PA 18:0_20:3

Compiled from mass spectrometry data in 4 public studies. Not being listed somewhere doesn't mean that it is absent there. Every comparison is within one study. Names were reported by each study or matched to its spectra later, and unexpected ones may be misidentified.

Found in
• whole body (Haemonchus contortus) [1 study]
• tongue (Homo sapiens) [1 study]
• liver (Mus musculus) [1 study]
• bone marrow-derived macrophages (Mus musculus) [1 study]

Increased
• liver of adult male mice; chronic 10% CCl4 vs olive oil control: 1.6-fold (n=6)